== Tb927.5.1270 Acidic leucine-rich nuclear phosphoprotein 32 family member, Trypanosoma brucei ==

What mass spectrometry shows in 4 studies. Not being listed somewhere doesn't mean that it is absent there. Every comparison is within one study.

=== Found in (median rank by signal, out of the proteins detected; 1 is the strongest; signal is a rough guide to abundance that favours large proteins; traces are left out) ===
• cultured cells — rank 2200 of 3700 (2 studies, 2000 to 2300)
• bloodstream form — rank 2500 of 3900 (1 study)

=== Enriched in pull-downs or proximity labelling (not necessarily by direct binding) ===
• Y14-TurboID pull-down vs parental control — streptavidin pull-downs from soluble fraction of Trypanosoma brucei procyclic cells — quantified only in Y14 (n=2)